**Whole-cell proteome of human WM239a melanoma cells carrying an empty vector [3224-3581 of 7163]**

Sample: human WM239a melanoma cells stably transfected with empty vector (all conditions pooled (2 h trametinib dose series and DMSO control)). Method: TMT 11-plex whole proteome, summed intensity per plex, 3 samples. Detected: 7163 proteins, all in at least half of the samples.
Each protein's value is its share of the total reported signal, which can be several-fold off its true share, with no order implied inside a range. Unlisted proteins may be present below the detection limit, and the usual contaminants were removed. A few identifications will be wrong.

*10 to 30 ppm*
- AAGAB [Q6PD74]
- AATF [Q9NY61]
- ABCB7 [O75027]
- ABHD11 [Q8NFV4]
- ABHD16A [O95870]
- ABI1 [Q8IZP0]
- ABT1 [Q9ULW3]
- ACOT13 [Q9NPJ3]
- ACOX1 [Q15067]
- ADAM9 [Q13443]
- ADGRE5 [P48960]
- AGPAT1 [Q99943]
- AKAP8L [Q9ULX6]
- AKT1S1 [Q96B36]
- AKT2 [P31751]
- ALG8 [Q9BVK2]
- ANKLE2 [Q86XL3]
- ANKRD28 [O15084]
- AP3S1 [Q92572]
- AP3S2 [P59780]
- APOD [P05090]
- APOOL [Q6UXV4]
- ARHGAP45 [Q92619]
- ARHGEF10 [O15013]
- ARID1B [Q8NFD5]
- ARIH2 [O95376]
- ARMC1 [Q9NVT9]
- ARSB [P15848]
- ATL2 [Q8NHH9]
- ATP2C1 [P98194]
- ATP5MJ [P56378]
- ATP7A [Q04656]
- ATPAF1 [Q5TC12]
- B3GLCT [Q6Y288]
- BAIAP2 [Q9UQB8]
- BDH2 [Q9BUT1]
- BID [P55957]
- BRAT1 [Q6PJG6]
- BRCA2 [P51587]
- BUD31 [P41223]
- C11orf54 [Q9H0W9]
- C8orf82 [Q6P1X6]
- C9orf78 [Q9NZ63]
- CADM4 [Q8NFZ8]
- CARNMT1 [Q8N4J0]
- CASK [O14936]
- CASP3 [P42574]
- CCDC22 [O60826]
- CCDC51 [Q96ER9]
- CCDC88A [Q3V6T2]
- CCDC93 [Q567U6]
- CCND1 [P24385]
- CCNK [O75909]
- CCS [O14618]
- CDC16 [Q13042]
- CDK7 [P50613]
- CDK9 [P50750]
- CEP41 [Q9BYV8]
- CHID1 [Q9BWS9]
- CHMP6 [Q96FZ7]
- CKS1B [P61024]
- CLIP2 [Q9UDT6]
- CLN5 [O75503]
- CLTCL1 [P53675]
- CNPY3 [Q9BT09]
- COASY [Q13057]
- COG7 [P83436]
- COG8 [Q96MW5]
- COL4A2 [P08572]
- COPS7B [Q9H9Q2]
- CREB1 [P16220]
- CRYZL1 [O95825]
- CSNK1D [P48730]
- CSNK1G3 [Q9Y6M4]
- CWC15 [Q9P013]
- DAPK3 [O43293]
- DDI2 [Q5TDH0]
- DDX31 [Q9H8H2]
- DDX41 [Q9UJV9]
- DDX49 [Q9Y6V7]
- DECR2 [Q9NUI1]
- DHX37 [Q8IY37]
- DHX8 [Q14562]
- DLG1 [Q12959]
- DNAJB4 [Q9UDY4]
- DOCK1 [Q14185]
- DSTYK [Q6XUX3]
- DYNLT3 [P51808]
- EDEM3 [Q9BZQ6]
- EEF2K [O00418]
- EHBP1 [Q8NDI1]
- EHBP1L1 [Q8N3D4]
- EHHADH [Q08426]
- EIF4E2 [O60573]
- ELMO2 [Q96JJ3]
- ELMOD2 [Q8IZ81]
- ELOA [Q14241]
- ELOVL1 [Q9BW60]
- ELP2 [Q6IA86]
- EMC8 [O43402]
- EOGT [Q5NDL2]
- ERAL1 [O75616]
- ERCC3 [P19447]
- EXOC8 [Q8IYI6]
- EXOSC2 [Q13868]
- FAM210B [Q96KR6]
- FANCD2 [Q9BXW9]
- FARP1 [Q9Y4F1]
- FASTKD5 [Q7L8L6]
- FBXO22 [Q8NEZ5]
- FLNC [Q14315]
- FNTB [P49356]
- FRG1 [Q14331]
- FUNDC2 [Q9BWH2]
- FYN [P06241]
- FYTTD1 [Q96QD9]
- GALK2 [Q01415]
- GATC [O43716]
- GCA [P28676]
- GCSH [P23434]
- GDAP2 [Q9NXN4]
- GGA1 [Q9UJY5]
- GGPS1 [O95749]
- GHDC [Q8N2G8]
- GLE1 [Q53GS7]
- GLTP [Q9NZD2]
- GMPR [P36959]
- GOLGA7 [Q7Z5G4]
- GOSR1 [O95249]
- GPAT4 [Q86UL3]
- GPATCH8 [Q9UKJ3]
- GTF2H4 [Q92759]
- GTF3C2 [Q8WUA4]
- GUSB [P08236]
- HACD2 [Q6Y1H2]
- HAX1 [O00165]
- HDAC6 [Q9UBN7]
- HDDC2 [Q7Z4H3]
- HDGFL3 [Q9Y3E1]
- HEBP2 [Q9Y5Z4]
- HECTD3 [Q5T447]
- HGH1 [Q9BTY7]
- HIP1R [O75146]
- HSPB8 [Q9UJY1]
- HTT [P42858]
- IFIT5 [Q13325]
- INPP1 [P49441]
- INPP5F [Q9Y2H2]
- INTS13 [Q9NVM9]
- IPO11 [Q9UI26]
- ISCU [Q9H1K1]
- ITCH [Q96J02]
- JAGN1 [Q8N5M9]
- JAK1 [P23458]
- KIAA0319L [Q8IZA0]
- KIF15 [Q9NS87]
- KIFBP [Q96EK5]
- KYAT3 [Q6YP21]
- LARP4 [Q71RC2]
- LCLAT1 [Q6UWP7]
- LCMT1 [Q9UIC8]
- LDLR [P01130]
- LGMN [Q99538]
- LIG4 [P49917]
- LMCD1 [Q9NZU5]
- LRBA [P50851]
- LSAMP [Q13449]
- LSM4 [Q9Y4Z0]
- LSM7 [Q9UK45]
- LTV1 [Q96GA3]
- LUC7L [Q9NQ29]
- LYRM7 [Q5U5X0]
- MARK2 [Q7KZI7]
- MAX [P61244]
- MBLAC2 [Q68D91]
- MBOAT7 [Q96N66]
- MCMBP [Q9BTE3]
- MELTF [P08582]
- METTL9 [Q9H1A3]
- MFN2 [O95140]
- MIA2 [Q96PC5]
- MICALL1 [Q8N3F8]
- MLH1 [P40692]
- MLKL [Q8NB16]
- MME [P08473]
- MOCS2 [O96007]
- MORC3 [Q14149]
- MRM3 [Q9HC36]
- MRPL16 [Q9NX20]
- MRPL18 [Q9H0U6]
- MRPL21 [Q7Z2W9]
- MRPL28 [Q13084]
- MRPL34 [Q9BQ48]
- MRPL43 [Q8N983]
- MRPL57 [Q9BQC6]
- MRPS18B [Q9Y676]
- MTHFS [P49914]
- MVD [P53602]
- MYO1D [O94832]
- NAA35 [Q5VZE5]
- NACC1 [Q96RE7]
- NARS2 [Q96I59]
- NAXD [Q8IW45]
- NCS1 [P62166]
- NDUFA6 [P56556]
- NDUFB1 [O75438]
- NEDD4 [P46934]
- NFATC2 [Q13469]
- NFIC [P08651]
- NIPBL [Q6KC79]
- NME7 [Q9Y5B8]
- NOC4L [Q9BVI4]
- NUB1 [Q9Y5A7]
- NUBP1 [P53384]
- OGFR [Q9NZT2]
- ORC2 [Q13416]
- ORC5 [O43913]
- OSGEPL1 [Q9H4B0]
- PAM16 [Q9Y3D7]
- PARP9 [Q8IXQ6]
- PCDH7 [O60245]
- PCDHB16 [Q9NRJ7]
- PCDHGC3 [Q9UN70]
- PDK3 [Q15120]
- PGGT1B [P53609]
- PI4K2A [Q9BTU6]
- PIKFYVE [Q9Y2I7]
- PLCB3 [Q01970]
- POGLUT2 [Q6UW63]
- POLG [P54098]
- POLR2G [P62487]
- POLR3C [Q9BUI4]
- POLR3E [Q9NVU0]
- PPP1R10 [Q96QC0]
- PPP1R2/PPP1R2B [P41236]
- PPP2CB [P62714]
- PPP2R1B [P30154]
- PPWD1 [Q96BP3]
- PRIM1 [P49642]
- PRKACA [P17612]
- PRRC2B [Q5JSZ5]
- PTBP3 [O95758]
- PTGR3 [Q8N4Q0]
- PTPN9 [P43378]
- Q6ZSR9 (Uncharacterized protein FLJ45252)
- QRSL1 [Q9H0R6]
- RAB12 [Q6IQ22]
- RABEP2 [Q9H5N1]
- RABGEF1 [Q9UJ41]
- RAI1 [Q7Z5J4]
- RAMAC [Q9BTL3]
- RAPGEF6 [Q8TEU7]
- RARS2 [Q5T160]
- RAVER1 [Q8IY67]
- RBBP9 [O75884]
- RBFOX2/RBFOX1/RBFOX3 [O43251]
- RCOR1 [Q9UKL0]
- RICTOR [Q6R327]
- RIMOC1 [A6NDU8]
- RINT1 [Q6NUQ1]
- RIOX1 [Q9H6W3]
- RMC1 [Q96DM3]
- RNASEH2A [O75792]
- RNF214 [Q8ND24]
- RNGTT [O60942]
- RPAP1 [Q9BWH6]
- RPL37 [P61927]
- RPRD1A [Q96P16]
- RPS29 [P62273]
- RRAGA/RRAGB [Q7L523]
- RRM2B [Q7LG56]
- RRP15 [Q9Y3B9]
- RSL24D1 [Q9UHA3]
- RTCA [O00442]
- RWDD1 [Q9H446]
- SCO1 [O75880]
- SEC11C [Q9BY50]
- SEC14L2 [O76054]
- SESTD1 [Q86VW0]
- SETX [Q7Z333]
- SFT2D3 [Q587I9]
- SHROOM4 [Q9ULL8]
- SIPA1 [Q96FS4]
- SLC25A15 [Q9Y619]
- SLC2A1 [P11166]
- SLC33A1 [O00400]
- SLC4A1AP [Q9BWU0]
- SLC4A2 [P04920]
- SLC67A1 [Q96BI1]
- SMAP1 [Q8IYB5]
- SMG1 [Q96Q15]
- SMNDC1 [O75940]
- SMPDL3A [Q92484]
- SPAG7 [O75391]
- SPRYD4 [Q8WW59]
- SPTLC2 [O15270]
- SQLE [Q14534]
- SREK1 [Q8WXA9]
- SRP19 [P09132]
- STAU2 [Q9NUL3]
- STIM1 [Q13586]
- STK26 [Q9P289]
- STX18 [Q9P2W9]
- STX8 [Q9UNK0]
- TARBP2 [Q15633]
- TBX2 [Q13207]
- TBXAS1 [P24557]
- TELO2 [Q9Y4R8]
- TFB1M [Q8WVM0]
- THEM6 [Q8WUY1]
- THOC3 [Q96J01]
- THOC5 [Q13769]
- TIMELESS [Q9UNS1]
- TLE4 [Q04727]
- TMCO1 [Q9UM00]
- TMED5 [Q9Y3A6]
- TMEM192 [Q8IY95]
- TMEM201 [Q5SNT2]
- TMEM59 [Q9BXS4]
- TOM1 [O60784]
- TOPBP1 [Q92547]
- TOX4 [O94842]
- TP53BP2 [Q13625]
- TPRG1L [Q5T0D9]
- TRADD [Q15628]
- TRAPPC4 [Q9Y296]
- TRAPPC8 [Q9Y2L5]
- TRAPPC9 [Q96Q05]
- TRIM2 [Q9C040]
- TRPV4 [Q9HBA0]
- TUBGCP3 [Q96CW5]
- UBE2A [P49459]
- UBE2G2 [P60604]
- UBE2T [Q9NPD8]
- UCHL3 [P15374]
- UNK [Q9C0B0]
- UQCRH/UQCRHL [P07919]
- URM1 [Q9BTM9]
- USP4 [Q13107]
- VARS2 [Q5ST30]
- VCPIP1 [Q96JH7]
- VIRMA [Q69YN4]
- VKORC1 [Q9BQB6]
- VMA21 [Q3ZAQ7]
- VPS16 [Q9H269]
- VPS45 [Q9NRW7]
- VPS52 [Q8N1B4]
- VRK2 [Q86Y07]
- VTI1B [Q9UEU0]
- WDR4 [P57081]
- WFS1 [O76024]
- ZCCHC17 [Q9NP64]
- ZFHX3 [Q15911]
- ZFPL1 [O95159]
- ZKSCAN2 [Q63HK3]
- ZMYND8 [Q9ULU4]
- ZNF462 [Q96JM2]
- ZNF800 [Q2TB10]